**PBANKA_0914400 – heat shock protein 70, putative, Plasmodium berghei**

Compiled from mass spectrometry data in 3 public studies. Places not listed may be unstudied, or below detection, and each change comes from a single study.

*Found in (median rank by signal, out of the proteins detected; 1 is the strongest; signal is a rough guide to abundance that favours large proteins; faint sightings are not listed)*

- schizonts — #21 of 1800 (1 study)
- zygotes — #58 of 1200 (1 study)
- salivary gland (Anopheles gambiae with Plasmodium berghei) — #2100 of 3000 (1 study)